LASP1 LIM and SH3 domain protein 1 in Felis catus [A0ABI8AEU2]

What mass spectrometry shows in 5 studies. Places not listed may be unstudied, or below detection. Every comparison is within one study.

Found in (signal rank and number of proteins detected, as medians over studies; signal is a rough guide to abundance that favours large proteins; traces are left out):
connective tissue [rank 400 of 1800 (1 study)]
adipose tissue [rank 180 of 350 (1 study)]
renal medulla [rank 520 of 2400 (1 study)]
renal cortex [rank 610 of 2600 (1 study)]
brain [rank 620 of 1300 (1 study)]
blood serum [rank 810 of 1600 (1 study)]
oocytes [rank 1300 of 3200 (1 study)]